**PC O-44:6**

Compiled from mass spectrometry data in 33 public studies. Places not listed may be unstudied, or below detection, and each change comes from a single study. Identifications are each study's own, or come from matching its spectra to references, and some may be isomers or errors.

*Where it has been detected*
blood plasma (Homo sapiens)  5 studies
blood serum (Homo sapiens)  4 studies
blood plasma (Mus musculus)  4 studies
liver (Mus musculus)  2 studies
blood serum (Rattus norvegicus)  2 studies
blood serum (Bos taurus)  1 study
HEK293 cells (Homo sapiens)  1 study
urine (Homo sapiens)  1 study
iPSC-derived cardiomyocytes (Homo sapiens)  1 study
BT-549 cells (Homo sapiens)  1 study
liver (Homo sapiens)  1 study
induced pluripotent stem cells (Homo sapiens)  1 study
pluripotent stem cells (Homo sapiens)  1 study
definitive endoderm (Homo sapiens)  1 study
anterior foregut endoderm (Homo sapiens)  1 study
lung progenitor cells (Homo sapiens)  1 study
hepatocytes (Homo sapiens)  1 study
superior frontal grey matter (Homo sapiens)  1 study
superior frontal white matter (Homo sapiens)  1 study
superior parietal grey matter (Homo sapiens)  1 study
superior parietal white matter (Homo sapiens)  1 study
A375 cells (Homo sapiens)  1 study
MIA PaCa-2 cells (Homo sapiens)  1 study
blood (Homo sapiens)  1 study
HT-1080 cells (Homo sapiens)  1 study
small intestine (Mus musculus)  1 study
blood serum (Mus musculus)  1 study
lung airways (Mus musculus)  1 study
heart ventricle (Mus musculus)  1 study
blood serum (Oncorhynchus mykiss)  1 study
blood plasma (Rattus norvegicus)  1 study
cultured cells (Trypanosoma brucei brucei)  1 study

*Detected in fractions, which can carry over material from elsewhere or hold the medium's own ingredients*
endometrial mesenchymal stem cells, culture medium (Homo sapiens)  1 study

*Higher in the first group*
ventricles of 26-week-old female mice; alkylglycerol diet vs standard chow, in dilated cardiomyopathy: 1.8-fold (n=7)
ventricles of 26-week-old male mice; alkylglycerol diet vs standard chow, in dilated cardiomyopathy: 1.7-fold (n=8)
microdissected lung airways of adult female BALB/c mice; house dust mite sensitization vs saline, filtered air: 25-fold (n=8)
microdissected lung airways of adult male BALB/c mice; house dust mite sensitization vs saline, filtered air: 20-fold (n=8)

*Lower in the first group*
blood plasma of 26-week-old male mice; alkylglycerol diet vs standard chow, in dilated cardiomyopathy: 2.8-fold (n=8)
ventricles of 26-week-old male mice; dilated cardiomyopathy vs non-transgenic, both on standard chow: 1.7-fold (n=7)